Title: Rattus norvegicus Hist3h2ba (Histone H2B)

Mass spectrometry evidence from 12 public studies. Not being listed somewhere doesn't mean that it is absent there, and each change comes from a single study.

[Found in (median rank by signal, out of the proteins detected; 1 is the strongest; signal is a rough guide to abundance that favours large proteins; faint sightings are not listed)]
cerebral cortex | #500 of 3900 (1 study)
brain | #470 of 3300 (3 studies, 420 to 1900)
ependymal cells | #280 of 1100 (1 study)
cerebellum molecular layer | #900 of 5100 (1 study)
heart primordium | #1400 of 7200 (1 study)
hippocampus | #2100 of 8900 (2 studies, 1600 to 2500)
cerebellar white matter | #1800 of 4900 (1 study)
primitive heart tube | #2800 of 7100 (1 study)
heart left ventricle | #2100 of 3900 (1 study)
heart | #2600 of 4600 (1 study)
neurointermediate lobe of pituitary | #3900 of 7000 (1 study)